Metabolite changes in Plasmodium falciparum-infected red blood cells treated with chloroquine

Chloroquine accumulates in the parasite's acidic digestive vacuole, where host hemoglobin is broken down. There it blocks the crystallization of toxic free heme into hemozoin. Purified red blood cells infected with trophozoite-stage P. falciparum 3D7 were exposed to chloroquine at ten times its IC50 or to DMSO for 2.5 hours before metabolite extraction.

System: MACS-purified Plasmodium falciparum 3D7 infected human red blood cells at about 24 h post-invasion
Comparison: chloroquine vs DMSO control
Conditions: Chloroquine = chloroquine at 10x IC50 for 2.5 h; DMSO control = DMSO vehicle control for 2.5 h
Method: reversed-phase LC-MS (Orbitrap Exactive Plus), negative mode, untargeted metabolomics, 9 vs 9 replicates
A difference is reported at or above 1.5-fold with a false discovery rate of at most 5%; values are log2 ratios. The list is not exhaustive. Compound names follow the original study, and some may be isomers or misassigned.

Of 59 compounds compared, 2 were higher and 4 lower in “Chloroquine” than in “DMSO control”.

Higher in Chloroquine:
NADPH  +1.4, q=0.009
Ribose  +0.7, q=0.009

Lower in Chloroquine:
Xanthosine  -1.1, q=0.0006
Pro-Val-Asn-Phe  -1.0, q=0.0002
Pipecolic acid  -0.9, q=0.009
Pro-Asp  -0.9, q=4e-06

Hemoglobin-derived peptides such as Pro-Asp and Pro-Val-Asn-Phe fall about two-fold, consistent with the drug acting where hemoglobin is digested. NADPH, which rises 2.6-fold, is a low-abundance and labile metabolite. The nine samples per group are technical replicates drawn from fewer independent cultures, so the effective number of independent repeats is smaller.